**Toxoplasma gondii RNA recognition motif-containing protein (TGGT1_236540) [S7URE6]**

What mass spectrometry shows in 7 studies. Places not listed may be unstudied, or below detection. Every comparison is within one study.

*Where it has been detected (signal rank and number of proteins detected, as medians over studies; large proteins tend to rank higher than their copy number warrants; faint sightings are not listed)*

tachyzoites	#220 of 4400 (3 studies, 210 to 250)
cultured cells	#200 of 2600 (1 study)

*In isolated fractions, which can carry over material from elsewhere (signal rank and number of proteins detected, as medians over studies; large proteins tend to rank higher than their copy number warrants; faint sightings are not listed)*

tachyzoites, cytoskeleton	#250 of 980 (1 study)

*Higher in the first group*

cultured human cells; Toxoplasma gondii infection vs uninfected: quantified only in infected (n=6)

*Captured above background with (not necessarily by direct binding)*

anti-HA immunoprecipitations from Toxoplasma gondii tachyzoites; SDHB-HA pull-down vs QCR2-HA pull-down: quantified only in SDHB-HA IP (n=4)